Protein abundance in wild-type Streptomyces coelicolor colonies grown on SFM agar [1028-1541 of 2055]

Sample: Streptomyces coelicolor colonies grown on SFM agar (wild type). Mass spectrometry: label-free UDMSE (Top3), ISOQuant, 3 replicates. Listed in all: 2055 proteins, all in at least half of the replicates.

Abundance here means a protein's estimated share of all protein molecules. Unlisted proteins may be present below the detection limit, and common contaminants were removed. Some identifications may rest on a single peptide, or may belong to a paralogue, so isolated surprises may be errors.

id	protein	amount (%)	detected_in
SCO1637	WYL domain-containing protein	0.019	3/3
SCO4298	Carboxylic ester hydrolase	0.019	3/3
SCO4490	Decarboxylase SCD69.10	0.019	3/3
SCO6312		0.019	3/3
SCO4912	Aldehyde dehydrogenase	0.019	3/3
SCO7168	GntR-family transcriptional regulator	0.019	3/3
SCO2666	Serine/threonine-protein kinase PknG	0.019	3/3
pheS	Phenylalanine--tRNA ligase alpha subunit	0.019	3/3
SCO5535	Carboxyl transferase	0.019	3/3
SCO3377	BlaI/MecI/CopY family transcriptional regulator	0.019	3/3
SCO4086		0.019	3/3
SCO2986	Organic hydroperoxide resistance protein	0.019	3/3
SCO4252	Phage tail protein	0.019	3/3
SCO5843	Phosphodiesterase	0.019	3/3
SCO2892	Secreted protein	0.019	3/3
SCO6670	Glucosidase	0.019	3/3
trpB	Tryptophan synthase beta chain	0.019	3/3
SCO3791	VWFA domain-containing protein	0.019	3/3
SCO3048	Membrane protein	0.019	3/3
SCO4724		0.019	3/3
SCO0907	Dehydrogenase	0.019	3/3
SCO5329	DUF262 domain-containing protein	0.019	3/3
SCO0615	Secreted protein	0.019	3/3
SCO5582	Regulator	0.019	3/3
SCO5540		0.019	3/3
SCO2521	Uncharacterized protein	0.019	3/3
SCO5268	Trypsin-co-occurring domain-containing protein	0.019	3/3
SCO4926		0.019	3/3
SCO3147	ABC transporter ATP-binding subunit	0.019	3/3
SCO0265	Hydroxylase	0.019	3/3
SCO2634	Uncharacterized protein	0.019	3/3
SCO0386	asparagine synthase (glutamine-hydrolyzing)	0.019	3/3
SCO0888	Secreted protein	0.019	3/3
SCO4176	HTH cro/C1-type domain-containing protein	0.019	3/3
SCO3967	Conserved hypothetical membrane protein	0.018	3/3
SCO6176	Endonuclease/exonuclease/phosphatase domain-containing protein	0.018	3/3
SCO5321	Putative polyketide hydroxylase	0.018	3/3
hpd	4-hydroxyphenylpyruvate dioxygenase	0.018	3/3
SCO5318	Putative polyketide beta-ketoacyl synthase 1	0.018	3/3
SCO3452	Arsenite methyltransferase	0.018	3/3
SCO5332	Restriction endonuclease type IV Mrr domain-containing protein	0.018	3/3
vdh	Valine dehydrogenase	0.018	3/3
ispD	2-C-methyl-D-erythritol 4-phosphate cytidylyltransferase	0.018	3/3
SCO1123	Uncharacterized protein	0.018	3/3
SCO4378	TIGR03084 family protein	0.018	3/3
SCO3226		0.018	3/3
SCO2216	Two-component system response regulator	0.018	3/3
SCO4869		0.018	3/3
SCO3673	Iron-sulphur-binding reductase	0.018	3/3
SCO5362	Putative threonylcarbamoyl-AMP synthase	0.018	3/3
SCO3146	Secreted protein	0.018	3/3
SCO5655	Aminotransferase	0.018	3/3
SCO4678	HTH cro/C1-type domain-containing protein	0.018	3/3
SCO0499	Formyltransferase	0.018	3/3
SCO2196	Integral membrane protein	0.018	3/3
SCO0222	Acetyltransferase	0.018	3/3
SCO7371	Hemerythrin-like domain-containing protein	0.018	3/3
SCO5104	PAS domain-containing protein	0.018	3/3
SCO0396	DUF4910 domain-containing protein	0.018	3/3
SCO1571	Pyridoxamine 5'-phosphate oxidase N-terminal domain-containing protein	0.018	3/3
SCO2097	Membrane protein	0.018	3/3
SCO7323	Anti-sigma factor antagonist	0.018	3/3
SCO6948	TsaA-like domain-containing protein	0.018	3/3
pyrC	Dihydroorotase	0.018	3/3
SCO0260	ABM domain-containing protein	0.018	3/3
SCO4854	Integral membrane protein	0.018	3/3
SCO2451		0.018	3/3
SCO3818	Two-component system response transcriptional regulator	0.018	3/3
SCO3001	Uncharacterized protein	0.018	3/3
SCO2461	Secreted protein	0.018	3/3
SCO6027	Acetyl-coa acetyltransferase (Thiolase)	0.018	3/3
hemL	Glutamate-1-semialdehyde 2,1-aminomutase	0.018	3/3
SCO1345		0.018	3/3
SCO5702	Lipoprotein	0.018	3/3
SCO0405	SAM-dependent methyltransferase	0.018	3/3
SCO5152	Iron-sulfur cluster carrier protein	0.018	3/3
SCO7130	DUF427 domain-containing protein	0.018	3/3
SCO1631	Probable helicase HelY	0.018	3/3
SCO0792	NAD-dependent epimerase/dehydratase domain-containing protein	0.018	3/3
SCO6622	ATP/GTP binding protein	0.017	3/3
SCO2253	HTH cro/C1-type domain-containing protein	0.017	3/3
SCO5662	Aminodeoxyfutalosine deaminase	0.017	3/3
ilvE	Probable branched-chain-amino-acid aminotransferase	0.017	3/3
SCO4036	Uncharacterized protein SCO4036	0.017	3/3
uvrA	UvrABC system protein A	0.017	3/3
disA	DNA integrity scanning protein DisA	0.017	3/3
SCO3353	Uncharacterized protein	0.017	3/3
SCO3651		0.017	3/3
SCO5629	ATP /GTP-binding protein	0.017	3/3
SCO0360	Probable DNA-binding, LacI family, regulator	0.017	3/3
SCO2271	Htaa domain-containing protein	0.017	3/3
SCO4108	Probable peptidase	0.017	3/3
SCO3051		0.017	3/3
SCO5898		0.017	3/3
SCO6534		0.017	3/3
pxpA	5-oxoprolinase subunit A	0.017	3/3
SCO4633	NAD(P)-binding domain-containing protein	0.017	3/3
SCO3652	Membrane protein	0.017	3/3
SCO4916	Phosphomannomutase	0.017	3/3
uppS1	Isoprenyl transferase 1	0.017	3/3
SCO4038		0.017	3/3
SCO6195	Acetyl-coenzyme A synthetase	0.017	3/3
SCO1768	Pseudouridine synthase	0.017	3/3
SCO2538	Cytidine deaminase	0.017	3/3
SCO6714	Hydroxylase	0.017	3/3
uvrB	UvrABC system protein B	0.017	3/3
SCO4751	Acetyltransferase	0.017	3/3
SCO1868	Aminotransferase class V domain-containing protein	0.017	3/3
SCO2276	Deferrochelatase	0.017	3/3
SCO3477	2-deoxy-scyllo-inosamine dehydrogenase	0.017	3/3
SCO4914	Deoxyribose-phosphate aldolase	0.016	3/3
SCO1091	Acetyltransferase	0.016	3/3
SCO2969		0.016	3/3
SCO6978	Carbohydrate kinase	0.016	3/3
ispH	4-hydroxy-3-methylbut-2-enyl diphosphate reductase	0.016	3/3
SCO0305	TIR domain-containing protein	0.016	3/3
guaA	GMP synthase [glutamine-hydrolyzing]	0.016	3/3
SCO1756	Uncharacterized protein	0.016	3/3
SCO0168	Possible regulator protein	0.016	3/3
SCO6772	Tyrosine specific protein phosphatases domain-containing protein	0.016	3/3
SCO6340	Metallo-beta-lactamase domain-containing protein	0.016	3/3
SCO7266	3-oxoacyl-[acyl-carrier protein] reductase	0.016	3/3
SCO2614		0.016	3/3
pkaA	Serine/threonine-protein kinase PkaA	0.016	3/3
SCO1289	GntR-family regulatory protein	0.016	3/3
SCO1228	Acyltransferase	0.016	3/3
SCO2301	GTP cyclohydrolase 1 type 2 homolog	0.016	3/3
SCO2486		0.016	3/3
SCO1849		0.016	3/3
SCO1463	Transcriptional regulator	0.016	3/3
SCO5717	CobQ/CobB/MinD/ParA nucleotide binding domain-containing protein	0.016	3/3
SCO2365	Tellurium resistance	0.016	3/3
SCO4236	tRNA/rRNA methyltransferase	0.016	3/3
SCO1726	ATPase	0.016	3/3
SCO4161	Molybdopterin converting factor	0.016	3/3
cpfC	Coproporphyrin III ferrochelatase	0.016	3/3
SCO1897	Lactose phosphotransferase system repressor	0.016	3/3
SCO1223		0.016	3/3
SCO5650	Membrane protein	0.016	2/3
rsmA	Ribosomal RNA small subunit methyltransferase A	0.016	3/3
cseB	Transcriptional regulatory protein CseB	0.016	3/3
SCO2490	Dehydrogenase (Putative secreted protein)	0.016	3/3
SCO3545	Transferase	0.016	3/3
SCO4879	Uncharacterized protein	0.016	3/3
SCO4067		0.016	3/3
SCO0948	Alpha-mannosidase	0.016	3/3
SCO3456	Secreted protein	0.016	3/3
trxA	Thioredoxin 1	0.016	3/3
SCO1377	Molibdenum binding protein	0.016	3/3
SCO6260	Glucokinase	0.016	3/3
SCO2164	Integral membrane efflux protein	0.015	3/3
SCO5397	Large Ala/Glu-rich protein	0.015	3/3
SCO6762	Phytoene dehydrogenase	0.015	3/3
SCO4229	Sensor-like histidine kinase SenX3	0.015	3/3
SCO3582	Secreted protein	0.015	3/3
hisN	Histidinol-phosphatase	0.015	3/3
gylR	Glycerol operon regulatory protein	0.015	3/3
pyrF	Orotidine 5'-phosphate decarboxylase	0.015	3/3
SCO5478	Oligopeptide transport system integral membrane protein	0.015	3/3
SCO0805	Prolyl aminopeptidase	0.015	3/3
argF	Ornithine carbamoyltransferase	0.015	3/3
pfkA3	ATP-dependent 6-phosphofructokinase 3	0.015	3/3
SCO4006	Fatty acid CoA ligase	0.015	3/3
SCO4039	tRNA adenosine deaminase-associated protein	0.015	3/3
SCO6983	Glyoxalase/fosfomycin resistance/dioxygenase domain-containing protein	0.015	3/3
cysS	Cysteine--tRNA ligase	0.015	3/3
SCO0478	Membrane protein	0.015	3/3
SCO2592	Exopolysaccharide phosphotransferase SCO2592	0.015	3/3
coaE	Dephospho-CoA kinase	0.015	3/3
SCO4393	UPF0309 protein SCO4393	0.015	3/3
SCO1090	Phosphodiesterase	0.015	3/3
SCO7434	Lipoprotein	0.015	3/3
SCO6409		0.015	3/3
SCO6029	Two-component regulator	0.015	3/3
nusB	Transcription antitermination protein NusB	0.015	3/3
SCO4042	Membrane protein	0.015	3/3
SCO6570	Oxidoreductase	0.015	3/3
SCO4992	Uncharacterized protein	0.015	3/3
SCO1815		0.015	3/3
SCO5561	Transcription regulator AsnC/Lrp ligand binding domain-containing protein	0.015	3/3
SCO7525	Oxidoreductase	0.015	3/3
SCO7008		0.015	3/3
tsaD	tRNA N6-adenosine threonylcarbamoyltransferase	0.015	3/3
SCO0388	Uncharacterized protein	0.015	3/3
SCO0526	Possible oxidoreductase	0.015	3/3
SCO3187	Putative regulatory protein FmdB zinc ribbon domain-containing protein	0.015	3/3
SCO1162	Methyltransferase	0.015	3/3
SCO0297	Secreted protein	0.015	3/3
SCO6394	IS element ATP binding protein	0.015	3/3
SCO6743	Transcriptional accessory protein	0.015	3/3
SCO1808	Phosphoserine phosphatase	0.015	3/3
secY	Protein translocase subunit SecY	0.015	3/3
SCO7372	DoxX family protein	0.015	3/3
SCO4764	Dehydrogenase	0.015	3/3
grpE	Protein GrpE	0.015	3/3
SCO6318	TerD domain-containing protein	0.015	3/3
SCO0277	Peptidase E	0.015	3/3
SCO0767	SpoIIE family protein phosphatase	0.015	3/3
SCO5241	DAGKc domain-containing protein	0.015	3/3
SCO3958	ABC transporter ATP-binding protein	0.015	3/3
SCO4401	Lipoprotein	0.015	3/3
SCO1960	Hydrolase	0.015	3/3
SCO6449	Dehydrogenase	0.014	3/3
SCO3817		0.014	3/3
SCO4388GB		0.014	3/3
SCO5405	Transcriptional regulator	0.014	3/3
SCO6492	DUF5107 domain-containing protein	0.014	3/3
SCO0383	Glycosyltransferase subfamily 4-like N-terminal domain-containing protein	0.014	3/3
SCO2471	Secreted protein	0.014	3/3
SCO2103		0.014	3/3
SCO2049	Uncharacterized protein SCO2049	0.014	3/3
SCO6789	Fatty oxidation protein	0.014	3/3
SCO1038	Glyoxalase-like domain-containing protein	0.014	3/3
rpe	Ribulose-phosphate 3-epimerase	0.014	3/3
ileS	Isoleucine--tRNA ligase	0.014	3/3
SCO1933	Uncharacterized protein	0.014	3/3
SCO2348	Secreted protein	0.014	3/3
SCO2462	Sugar kinase	0.014	3/3
SCO5988	DUF6299 domain-containing protein	0.014	3/3
SCO5250		0.014	3/3
gcvT	Aminomethyltransferase	0.014	3/3
SCO5508	Oxidoreductase	0.014	3/3
SCO2813	Bacterial bifunctional deaminase-reductase C-terminal domain-containing protein	0.014	3/3
SCO5822	DNA topoisomerase (ATP-hydrolyzing)	0.014	3/3
SCO1013	Mut-like protein	0.014	3/3
SCO5005	Hypothetical proten SCK15.07	0.014	3/3
SCO2838	Glucanase	0.014	3/3
SCO2789		0.014	3/3
SCO2577		0.014	3/3
recN	DNA repair protein RecN	0.014	3/3
glnE	Bifunctional glutamine synthetase adenylyltransferase/adenylyl-removing enzyme	0.014	3/3
SCO3093	Hydrolase	0.014	3/3
SCO2949		0.014	3/3
SCO0374	ABC transport protein	0.014	3/3
pyrB	Aspartate carbamoyltransferase catalytic subunit	0.014	3/3
SCO5026	Methyltransferase type 11 domain-containing protein	0.014	3/3
SCO3156	Penicillin-binding protein (Putative secreted protein)	0.014	3/3
SCO1989	Probable proline iminopeptidase	0.014	3/3
SCO4915	Integral membrane protein	0.014	3/3
SCO6148	Radical SAM protein	0.014	3/3
SCO6590	Secreted esterase	0.014	3/3
SCO2553	Probable nitronate monooxygenase	0.014	3/3
SCO5666	Aldehyde dehydrogenase	0.014	3/3
SCO5337	XRE family transcriptional regulator	0.014	3/3
SCO4137	DUF47 domain-containing protein	0.014	3/3
SCO2954	RNA polymerase sigma factor	0.014	3/3
SCO3914	Transcriptional regulator	0.014	3/3
SCO3956	ABC transporter ATP-binding protein	0.014	3/3
dasA	Diacetylchitobiose binding protein DasA	0.014	3/3
pyrR	Bifunctional protein PyrR	0.014	3/3
SCO2270	Membrane protein	0.014	3/3
SCO3247	Acyl CoA oxidase	0.014	3/3
SCO1197	Acyl-CoA dehydrogenase	0.014	3/3
SCO2855	SEC-C domain-containing protein	0.014	3/3
ppa	Inorganic pyrophosphatase	0.014	3/3
SCO3018	Regulatory protein	0.014	3/3
SCO6097		0.014	3/3
SCO7171	Lyase	0.014	3/3
SCO3078	Secreted protein	0.014	3/3
SCO6310	Cytochrome P450	0.014	3/3
SCO4873	Class I SAM-dependent methyltransferase	0.014	3/3
SCO1773	Alanine dehydrogenase	0.014	3/3
SCO5319	16.7 kDa protein in whiE locus	0.014	3/3
SCO2321	Secreted protein	0.014	3/3
SCO6637	CBS domain-containing protein	0.014	3/3
SCO0945	Formamidopyrimidine-DNA glycosylase	0.014	3/3
SCO0726	Oxidoreductase	0.014	3/3
SCO0385	Membrane protein	0.013	3/3
yidC	Membrane protein insertase YidC	0.013	3/3
SCO7573	Anti-sigma factor antagonist	0.013	3/3
SCO3806	DUF2867 domain-containing protein	0.013	3/3
SCO3151	TatD family hydrolase	0.013	3/3
SCO5125	HTH cro/C1-type domain-containing protein	0.013	3/3
SCO2204	Winged helix DNA-binding domain-containing protein	0.013	3/3
SCO6717	Putative acyl-[acyl-carrier-protein] desaturase DesA1	0.013	3/3
SCO5464	SCO5464 protein ( SC3D11.21protein )	0.013	3/3
sigR	ECF RNA polymerase sigma factor SigR	0.013	3/3
SCO1145	MarR-family regulator	0.013	3/3
SCO2025		0.013	3/3
SCO6106	Acyl-CoA dehydrogenase	0.013	3/3
SCO7359	Hydrolase	0.013	3/3
SCO6713	Transcriptional regulator	0.013	3/3
SCO4559	Electron transfer oxidoreductase	0.013	3/3
SCO7112	ECF-family RNA polymerase sigma factor	0.013	3/3
SCO1196	Altered inheritance of mitochondria protein 6	0.013	2/3
def4	Peptide deformylase 4	0.013	3/3
SCO5725	ESAT-6-like protein	0.013	3/3
SCO0915	Dodecin domain-containing protein	0.013	3/3
fbiB	Bifunctional F420 biosynthesis protein FbiB	0.013	3/3
SCO3181		0.013	3/3
SCO3833	Transcriptional regulator	0.013	3/3
SCO0513	Integral membrane protein	0.013	3/3
obg	GTPase Obg	0.013	3/3
SCO1477		0.013	3/3
SCO5652	VOC domain-containing protein	0.013	3/3
SCO4797	ATP-dependent DNA helicase	0.013	3/3
SCO1502	Secreted protein	0.013	3/3
SCO5510	Dehydrogenase	0.013	3/3
SCO1092	VOC domain-containing protein	0.013	3/3
SCO6469	Acyl-CoA dehydrogenase	0.013	3/3
clpP3	ATP-dependent Clp protease proteolytic subunit 3	0.013	3/3
SCO6081	Alpha amylase	0.013	3/3
SCO6769	Probable aminotransferase	0.013	3/3
mca	Mycothiol S-conjugate amidase	0.013	3/3
SCO2700		0.013	3/3
SCO0284	Alpha-galactosidase	0.013	3/3
SCO4860	Secreted hydrolase	0.013	3/3
SCO1841	VOC domain-containing protein	0.013	3/3
SCO2532	PhoH-like protein	0.013	3/3
SCO3179		0.013	3/3
SCO4952	TetR-family transcriptional regulator	0.013	3/3
SCO3478	Dehydrogenase	0.013	3/3
SCO5840	Transcriptional regulator	0.013	3/3
SCO3877	6-phosphogluconate dehydrogenase	0.013	3/3
SCO1262	GntR-family transcriptional regulator	0.013	3/3
nucS	Endonuclease NucS	0.013	3/3
SCO0797	Integral membrane protein	0.013	3/3
SCO3052	UDP-glucose 6-dehydrogenase	0.013	3/3
SCO6216	Acyl-CoA thioesterase	0.013	3/3
SCO4779		0.013	3/3
msrA	Peptide methionine sulfoxide reductase MsrA	0.013	3/3
thyX	Flavin-dependent thymidylate synthase	0.013	3/3
SCO6488	Acyl-peptide hydrolase	0.013	3/3
SCO7630	Isomerase	0.013	3/3
SCO0259	2-deoxy-scyllo-inosamine dehydrogenase	0.012	3/3
SCO7481	Co-chaperone DjlA N-terminal domain-containing protein	0.012	3/3
SCO3614		0.012	3/3
SCO0913		0.012	3/3
SCO0384	Membrane protein	0.012	3/3
SCO5532	Transcriptional regulator	0.012	3/3
SCO2067	Membrane protein	0.012	3/3
SCO1026	Transcriptional regulatory protein	0.012	3/3
SCO0644		0.012	3/3
SCO2043		0.012	3/3
SCO6966	Lipase	0.012	3/3
SCO4471	Secreted protein	0.012	3/3
SCO5393	ABC transporter ATP-binding subunit	0.012	3/3
SCO1546	aminodeoxychorismate lyase	0.012	3/3
SCO1461		0.012	3/3
SCO3317	uroporphyrinogen-III C-methyltransferase	0.012	3/3
SCO2438	Secreted protein	0.012	3/3
SCO5549	Hydrolase	0.012	3/3
SCO1920	NIF system FeS cluster assembly NifU N-terminal domain-containing protein	0.012	3/3
SCO6084	DNA polymerase	0.012	3/3
SCO2153	Secreted protein	0.012	3/3
SCO2508	Zinc uptake regulation protein	0.012	3/3
SCO4130	Integral membrane protein	0.012	3/3
SCO1832	Membrane protein	0.012	3/3
SCO5875	Trk system potassium uptake protein TrkA	0.012	3/3
SCO6802	DNA-binding protein	0.012	3/3
SCO6484	PAS domain-containing protein	0.012	3/3
carA	Carbamoyl phosphate synthase small chain	0.012	3/3
SCO0357	Probable GntR-family regulator (Putative secreted protein)	0.012	3/3
SCO4651	Putative lipoprotein SCO4651	0.012	3/3
SCO4913	Aldehyde dehydrogenase	0.012	3/3
SCO4049	Antibiotic binding protein	0.012	3/3
SCO3811		0.012	3/3
glgB2	1,4-alpha-glucan branching enzyme GlgB 2	0.012	3/3
SCO0568	Polyprenyl synthetase	0.012	3/3
SCO3688	Coenzyme Q-binding protein COQ10 START domain-containing protein	0.012	3/3
SCO4628	Uncharacterized HTH-type transcriptional regulator SCO4628	0.012	3/3
SCO0930	Lipoprotein	0.012	3/3
sti1	Subtilase-type protease inhibitor	0.012	3/3
SCO6255	Dehydrogenase	0.012	3/3
SCO2105	Transcriptional regulatory protein	0.012	3/3
SCO0584	Cytochrome P450	0.012	3/3
SCO4917	Purine nucleoside phosphorylase	0.012	3/3
SCO6770	DNA-binding protein	0.012	3/3
SCO6937	DNA-binding protein	0.012	3/3
SCO6207	Thiamine-binding protein domain-containing protein	0.012	3/3
ectD	Ectoine dioxygenase	0.012	3/3
SCO4403		0.012	3/3
SCO5661	GP-PDE domain-containing protein	0.012	3/3
SCO1543	Membrane protein	0.012	3/3
SCO0061	Glycoside hydrolase family 125 protein	0.012	3/3
SCO7016	LacI-family transcriptional regulatory protein	0.012	2/3
SCO2118		0.012	3/3
SCO3702	DNA-binding protein	0.012	3/3
ahpD	Alkyl hydroperoxide reductase AhpD	0.012	3/3
SCO2161	Core domain-containing protein	0.011	3/3
agaS	Putative D-galactosamine-6-phosphate deaminase AgaS	0.011	3/3
SCO4412	Regulatory protein	0.011	3/3
SCO4242	Membrane protein	0.011	3/3
SCO5143		0.011	3/3
SCO1199	Oxidoreductase	0.011	3/3
SCO5006		0.011	3/3
SCO6988	Oxidoreductase	0.011	3/3
SCO2165	Two component system response regulator	0.011	3/3
SCO3412	UPF0145 protein SCO3412	0.011	3/3
SCO7193	Dyp-type peroxidase	0.011	3/3
hemE	Uroporphyrinogen decarboxylase	0.011	3/3
SCO4472	Secreted protein	0.011	3/3
SCO0247	Sporulation protein	0.011	3/3
SCO2080	Pyridoxal phosphate homeostasis protein	0.011	3/3
SCO6571	DNA-binding protein	0.011	3/3
SCO1542	Zinc finger CGNR domain-containing protein	0.011	3/3
SCO2850	2-hydroxyhepta-2,4-diene-1,7-dioate isomerase	0.011	3/3
SCO4444	Glutathione peroxidase	0.011	3/3
SCO4048	FAD-binding FR-type domain-containing protein	0.011	3/3
SCO7555	Solute binding lipoprotein	0.011	2/3
SCO6445	inositol-phosphate phosphatase	0.011	3/3
SCO2664	Sugar-binding protein	0.011	3/3
SCO1725	Lipase 1	0.011	3/3
SCO3325	Phospholipid/glycerol acyltransferase domain-containing protein	0.011	3/3
SCO5287	MarR-family transcriptional regulator	0.011	3/3
SCO5265	DUF4097 domain-containing protein	0.011	3/3
SCO7083	Insertion element transposase	0.011	3/3
SCO5901	Uncharacterized RNA methyltransferase SCO5901	0.011	3/3
SCO2843		0.011	3/3
SCO4258	Hydrolytic protein	0.011	3/3
SCO5642	TIR domain-containing protein	0.011	3/3
SCO1624	Acetyltransferase	0.011	3/3
SCO2908	Metallo-beta-lactamase domain-containing protein	0.011	3/3
SCO3197	1-phosphofructokinase	0.011	3/3
SCO4975	Spermatogenesis-associated protein 20-like TRX domain-containing protein	0.011	3/3
SCO2278	Uncharacterized lipoprotein SCO2278	0.011	3/3
SCO3460	Oxidoreductase	0.011	3/3
SCO1873	Acetyltransferase	0.011	3/3
SCO6098		0.011	3/3
SCO0848	Oxidoreductase	0.011	3/3
SCO3538	Uncharacterized protein	0.011	3/3
SCO3886	Partitioning or sporulation protein	0.011	3/3
gmk	Guanylate kinase	0.011	3/3
SCO1361	Pyridoxamine 5'-phosphate oxidase family protein	0.011	3/3
SCO2576		0.011	3/3
SCO4395	Hydrolase	0.011	3/3
SCO4544	Histidine kinase/HSP90-like ATPase domain-containing protein	0.011	3/3
SCO1339	Tetracyclin repressor-like C-terminal group 31 domain-containing protein	0.011	3/3
SCO1428		0.011	3/3
SCO2470	Deoxyguanosinetriphosphate triphosphohydrolase-like protein	0.011	3/3
pksC	Serine/threonine-protein kinase PksC	0.011	3/3
SCO0777	GST C-terminal domain-containing protein	0.011	3/3
SCO5676		0.011	3/3
SCO2192	Regulator	0.011	3/3
SCO0803	RNA polymerase sigma factor	0.011	3/3
SCO0208	Pyruvate, phosphate dikinase	0.011	3/3
galK	Galactokinase	0.011	3/3
SCO5390	Alkanal monooxygenase (Luciferase)	0.011	3/3
SCO2100	Transcriptional regulator	0.011	3/3
SCO3912	Beta-lactamase	0.011	3/3
SCO0768	Lipoprotein	0.011	3/3
SCO2491	Oxidoreductase	0.011	3/3
SCO6236	DNA-binding protein	0.011	3/3
carB	Carbamoyl phosphate synthase large chain	0.011	3/3
SCO3918	Nudix hydrolase domain-containing protein	0.011	3/3
panC	Pantothenate synthetase	0.011	3/3
SCO1575	FAD:protein FMN transferase	0.011	3/3
SCO1068	Maleylpyruvate isomerase family mycothiol-dependent enzyme	0.011	3/3
SCO1777	Trehalase	0.01	3/3
SCO2449	AAA+ ATPase domain-containing protein	0.01	3/3
SCO0201	Integral membrane protein SCJ12.13c	0.01	3/3
SCO7098	Uncharacterized protein	0.01	3/3
SCO4385	TetR-family transcriptional regulator	0.01	3/3
SCO5408	AIM24 family protein	0.01	3/3
SCO4987	D-amino acid deaminase	0.01	3/3
SCO2975	FHA domain-containing protein	0.01	3/3
SCO4113	FAD dependent oxidoreductase domain-containing protein	0.01	3/3
SCO3389	Two component system response regulator	0.01	3/3
SCO6976	5-deoxy-glucuronate isomerase	0.01	3/3
SCO3316	Dehydrogenase	0.01	3/3
SCO6981	Probable ABC transport protein, ATP-binding component	0.01	3/3
SCO2243	TetR-family transcriptional regulator	0.01	2/3
SCO3367	TetR-family regulator	0.01	3/3
SCO5562		0.01	3/3
SCO5986	Oxidoreductase	0.01	3/3
SCO4989	Glycerol operon regulatory protein	0.01	3/3
thiD	Hydroxymethylpyrimidine/phosphomethylpyrimidine kinase	0.01	3/3
SCO1348	DUF3037 domain-containing protein	0.01	3/3
SCO2625	Uncharacterized N-acetyltransferase SCO2625	0.01	3/3
SCO2125	Endonuclease/exonuclease/phosphatase domain-containing protein	0.01	3/3
SCO7338		0.01	3/3
SCO2825	Amidase	0.01	3/3
SCO0821	threonine ammonia-lyase	0.01	3/3
SCO5668		0.01	3/3
SCO6652	Methyltransferase domain-containing protein	0.01	3/3
SCO6109	Secreted hydrolase	0.01	3/3
fbiC	FO synthase	0.01	3/3
SCO4117	Membrane protein	0.01	3/3
SCO2069	Dienelactone hydrolase domain-containing protein	0.01	3/3
SCO1959	Maleylpyruvate isomerase family mycothiol-dependent enzyme	0.01	3/3
SCO5406	AIM24 family protein	0.0099	3/3
SCO1690	Acyl-CoA dehydrogenase	0.0099	3/3
SCO3622	Aminotransferase	0.0099	3/3
SCO6243		0.0099	3/3
SCO1247	Methyltransferase type 11 domain-containing protein	0.0099	3/3
SCO4688	HTH merR-type domain-containing protein	0.0099	3/3
SCO1790	Tetratricopeptide repeat protein	0.0099	3/3
SCO6412	alanine--glyoxylate transaminase	0.0099	3/3
SCO1192	DUF779 domain-containing protein	0.0099	3/3
SCO2847	Oxidoreductase	0.0099	3/3
aroK	Shikimate kinase	0.0099	3/3
SCO2065	DUF2252 domain-containing protein	0.0098	3/3
SCO5493	Cobalamin-independent methionine synthase MetE C-terminal/archaeal domain-containing protein	0.0098	3/3
SCO0828	Alkaline phosphatase	0.0098	3/3
mutM	Formamidopyrimidine-DNA glycosylase	0.0098	3/3
SCO3830		0.0098	3/3
arcA	Arginine deiminase	0.0097	3/3
SCO6569	Secreted solute binding protein	0.0097	3/3
SCO4031	Integral membrane transport protein	0.0097	3/3
SCO3385	L-allo-threonine aldolase	0.0097	3/3
SCO1507	Integral membrane protein	0.0097	3/3
SCO4877	Uncharacterized protein	0.0097	3/3
SCO5490	DUF427 domain-containing protein	0.0097	3/3
SCO2935	Transcriptional regulator	0.0097	3/3
SCO2190	TIGR01777 family protein	0.0096	3/3
argJ	Arginine biosynthesis bifunctional protein ArgJ	0.0096	3/3
SCO2667	PPM-type phosphatase domain-containing protein	0.0096	3/3
SCO5331	site-specific DNA-methyltransferase (adenine-specific)	0.0096	3/3
SCO2330	Isochorismatase	0.0096	3/3
dxs1	1-deoxy-D-xylulose-5-phosphate synthase 1	0.0096	3/3
SCO0401	Aminotransferase	0.0095	3/3
SCO5622	Transcriptional regulator	0.0095	3/3
SCO6276	Secreted protein	0.0095	3/3
SCO5712	Peptide transport ATP-binding protein	0.0095	3/3